## DG 16:0_16:0

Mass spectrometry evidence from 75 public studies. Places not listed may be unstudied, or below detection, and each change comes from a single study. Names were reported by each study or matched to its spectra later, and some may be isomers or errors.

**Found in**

* blood plasma (Homo sapiens)	9 studies
* liver (Mus musculus)	7 studies
* blood plasma (Mus musculus)	4 studies
* lung (Mus musculus)	4 studies
* blood serum (Mus musculus)	4 studies
* brain (Mus musculus)	3 studies
* blood serum (Homo sapiens)	2 studies
* left ventricle (Homo sapiens)	2 studies
* A549 cells (Homo sapiens)	2 studies
* MIA PaCa-2 cells (Homo sapiens)	2 studies
* heart (Mus musculus)	2 studies
* basal ganglia (Mus musculus)	2 studies
* cerebellum (Mus musculus)	2 studies
* cerebral cortex (Mus musculus)	2 studies
* hippocampus (Mus musculus)	2 studies
* hypothalamus (Mus musculus)	2 studies
* medulla (Mus musculus)	2 studies
* midbrain (Mus musculus)	2 studies
* olfactory bulb (Mus musculus)	2 studies
* pons (Mus musculus)	2 studies
* thalamus (Mus musculus)	2 studies
* blood serum (Bos taurus)	1 study
* 17CM98 cells (Canis lupus familiaris)	1 study
* Abram cells (Canis lupus familiaris)	1 study
* Angus cells (Canis lupus familiaris)	1 study
* Bliley cells (Canis lupus familiaris)	1 study
* C2 cells (Canis lupus familiaris)	1 study
* CML10C2 cells (Canis lupus familiaris)	1 study
* CML6M cells (Canis lupus familiaris)	1 study
* CMT12 cells (Canis lupus familiaris)	1 study
* CMT27 cells (Canis lupus familiaris)	1 study
* CTAC cells (Canis lupus familiaris)	1 study
* Cindy-HSA cells (Canis lupus familiaris)	1 study
* D17 cells (Canis lupus familiaris)	1 study
* DH82 cells (Canis lupus familiaris)	1 study
* Den-HSA cells (Canis lupus familiaris)	1 study
* Gracie cells (Canis lupus familiaris)	1 study
* HMPOS cells (Canis lupus familiaris)	1 study
* Jones cells (Canis lupus familiaris)	1 study
* Kinsey cells (Canis lupus familiaris)	1 study
* McKinley cells (Canis lupus familiaris)	1 study
* Moresco cells (Canis lupus familiaris)	1 study
* Nike cells (Canis lupus familiaris)	1 study
* OS24 cells (Canis lupus familiaris)	1 study
* OSA8 cells (Canis lupus familiaris)	1 study
* PARKS cells (Canis lupus familiaris)	1 study
* SB cells (Canis lupus familiaris)	1 study
* STSA-1 cells (Canis lupus familiaris)	1 study
* Tyler1 cells (Canis lupus familiaris)	1 study
* Tyler2 cells (Canis lupus familiaris)	1 study
* Yamane cells (Canis lupus familiaris)	1 study
* skeletal muscle (Danio rerio)	1 study
* head (Drosophila melanogaster)	1 study
* whole body (Haemonchus contortus)	1 study
* HEK293 cells (Homo sapiens)	1 study
* pancreas (Homo sapiens)	1 study
* pancreatic cyst fluid (Homo sapiens)	1 study
* muscle (Homo sapiens)	1 study
* subcutaneous adipose tissue (Homo sapiens)	1 study
* visceral adipose tissue (Homo sapiens)	1 study
* jejunum lumen (Homo sapiens)	1 study
* 22Rv1 cells (Homo sapiens)	1 study
* bone (Homo sapiens)	1 study
* adipose stem cells (Homo sapiens)	1 study
* intestinal lumen (Homo sapiens)	1 study
* stool (Homo sapiens)	1 study
* superior frontal grey matter (Homo sapiens)	1 study
* superior frontal white matter (Homo sapiens)	1 study
* superior parietal grey matter (Homo sapiens)	1 study
* superior parietal white matter (Homo sapiens)	1 study
* A375 cells (Homo sapiens)	1 study
* feces (Homo sapiens)	1 study
* umbilical cord blood plasma (Homo sapiens)	1 study
* aortic valve (Homo sapiens)	1 study
* U2OS cells (Homo sapiens)	1 study
* MCF-7 cells (Homo sapiens)	1 study
* T-47D cells (Homo sapiens)	1 study
* PANC-1 cells (Homo sapiens)	1 study
* blood (Homo sapiens)	1 study
* HT-1080 cells (Homo sapiens)	1 study
* adipocyte spheroids (Homo sapiens)	1 study
* adrenal gland (Mus musculus)	1 study
* brown adipose tissue (Mus musculus)	1 study
* ear skin (Mus musculus)	1 study
* eye (Mus musculus)	1 study
* kidney (Mus musculus)	1 study
* skeletal muscle (Mus musculus)	1 study
* small intestine (Mus musculus)	1 study
* testis (Mus musculus)	1 study
* white adipose tissue (Mus musculus)	1 study
* hindbrain (Mus musculus)	1 study
* bone marrow-derived macrophages (Mus musculus)	1 study
* liver tumor (Mus musculus)	1 study
* entorhinal cortex (Mus musculus)	1 study
* primary visual cortex (Mus musculus)	1 study
* lung (Mus musculus with Mycobacterium tuberculosis)	1 study
* adipose tissue (Mus musculus)	1 study
* inguinal adipose tissue (Mus musculus)	1 study
* perigonadal adipose tissue (Mus musculus)	1 study
* bone marrow myeloid cells (Mus musculus)	1 study
* heart ventricle (Mus musculus)	1 study
* white adipose tissue (Myotis lucifugus)	1 study
* amniotic fluid (Rattus norvegicus)	1 study
* blood plasma (Rattus norvegicus)	1 study
* hippocampus (Rattus norvegicus)	1 study
* gastrocnemius muscle (Rattus norvegicus)	1 study
* heart (Rattus norvegicus)	1 study
* lung (Rattus norvegicus)	1 study
* liver (Rattus norvegicus)	1 study

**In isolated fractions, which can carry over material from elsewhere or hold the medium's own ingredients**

* skeletal muscle, mitochondria (Homo sapiens)	1 study
* skeletal muscle, mitochondria (Mus musculus)	1 study
* kidney cortex, mitochondria (Rattus norvegicus)	1 study

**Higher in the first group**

* streptozotocin-induced diabetes (16 weeks) vs non-diabetic vehicle [blood plasma of adult male FVB/NJ mice]: 3.5-fold (n=6)
* 8% hypoxia for 2 days vs normoxia [serum of mice]: 2-fold (n=8)
* acetylated LDL preload vs untreated [bone marrow-derived macrophages from male C57BL/6J mice]: 2-fold (n=4)
* TLR2 ligand (48 h) vs untreated [bone marrow-derived macrophages from male C57BL/6J mice]: 3.5-fold (n=4)
* TLR3 ligand (48 h) vs untreated [bone marrow-derived macrophages from male C57BL/6J mice]: 2.9-fold (n=4)
* TLR4 ligand (48 h) vs untreated [bone marrow-derived macrophages from male C57BL/6J mice]: 4.8-fold (n=4); this study has 3 more such comparisons
* TLR2 ligand (24 h) vs untreated [bone marrow-derived macrophages differentiated in culture from C57BL/6J mice]: 2.7-fold (n=4)
* TLR7 ligand (24 h) vs untreated [bone marrow-derived macrophages differentiated in culture from C57BL/6J mice]: 4.1-fold (n=4)
* TLR9 ligand (24 h) vs untreated [bone marrow-derived macrophages differentiated in culture from C57BL/6J mice]: 3.3-fold (n=4)
* TLR2 ligand (48 h) vs untreated [bone marrow-derived macrophages differentiated in culture from C57BL/6J mice]: 4-fold (n=4); this study has 3 more such comparisons
* TLR3 ligand (48 h) vs untreated, wild type [bone marrow-derived macrophages from C57BL/6J mice]: 2.3-fold (n=3)
* TLR4 ligand (48 h) vs untreated, wild type [bone marrow-derived macrophages from C57BL/6J mice]: 3.7-fold (n=4)
* TLR2 ligand (48 h) vs untreated, TRIF knockout [bone marrow-derived macrophages from C57BL/6J mice]: 2.2-fold (n=4)
* TLR3 ligand (48 h) vs untreated, TRIF knockout [bone marrow-derived macrophages from C57BL/6J mice]: 4-fold (n=4)
* TLR4 ligand (48 h) vs untreated, TRIF knockout [bone marrow-derived macrophages from C57BL/6J mice]: 2.3-fold (n=3)
* TLR2 ligand (48 h) vs untreated [bone marrow-derived macrophages from C57BL/6J mice]: 4-fold (n=4)
* TLR3 ligand (48 h) vs untreated [bone marrow-derived macrophages from C57BL/6J mice]: 1.5-fold (n=4)
* TLR4 ligand (48 h) vs untreated [bone marrow-derived macrophages from C57BL/6J mice]: 4.7-fold (n=4)
* TLR7 ligand (48 h) vs untreated [bone marrow-derived macrophages from C57BL/6J mice]: 8.4-fold (n=4); this study has 2 more such comparisons
* TLR4 ligand vs untreated [bone marrow-derived macrophages from C57BL/6J mice, wild-type]: 8.6-fold (n=4)
* TLR4 ligand plus interferon-gamma vs untreated [bone marrow-derived macrophages from C57BL/6J mice, wild-type]: 2.2-fold (n=4)
* TLR4 ligand vs untreated, in IFNAR knockout cells [bone marrow-derived macrophages from C57BL/6J mice, IFNAR knockout]: 3.4-fold (n=4)
* TLR4 ligand plus interferon-gamma vs untreated, in IFNAR knockout cells [bone marrow-derived macrophages from C57BL/6J mice, IFNAR knockout]: 2.3-fold (n=4)
* hepatocyte-specific Fitm2 knockout vs floxed control [liver of chow-fed mice]: 1.8-fold (n=5)

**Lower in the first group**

* NRF2 Neh4,5 mutant vs luciferase construct, both with doxycycline [human A549 lung cancer cells with doxycycline-inducible NRF2 shRNA and rescue construct]: 1.5-fold (n=4)
* 1 µM forskolin (3 h, lipolysis) vs DMSO control [TERT-hWA adipocyte spheroids]: 2.2-fold (n=3)
* fibrotic vs mildly diseased section [tricuspid aortic valve tissue from female patients with fibro-calcific aortic valve disease]: 2.6-fold (n=6)
* antibiotic cocktail vs normal drinking water, both exposed to air [serum of adult male C57BL/6J mice]: 2.2-fold (n=7)
* TLR3 ligand (24 h) vs untreated [bone marrow-derived macrophages differentiated in culture from C57BL/6J mice]: 2.1-fold (n=4)
* palbociclib (200 nM, 7 days) vs DMSO [human T-47D breast cancer cells]: 1.6-fold (n=4)
* giredestrant plus palbociclib (7 days) vs DMSO [human T-47D breast cancer cells]: 2.6-fold (n=4)
* caPI3K transgene (homozygous) vs non-transgenic, females [ventricles of approximately 20-week-old female FVB/N mice]: 1.5-fold (n=12)

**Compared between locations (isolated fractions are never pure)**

* olfactory bulb vs cerebral cortex [brain regions of 92-week-old wild-type C57BL/6N mice]: 1.5-fold higher (n=15)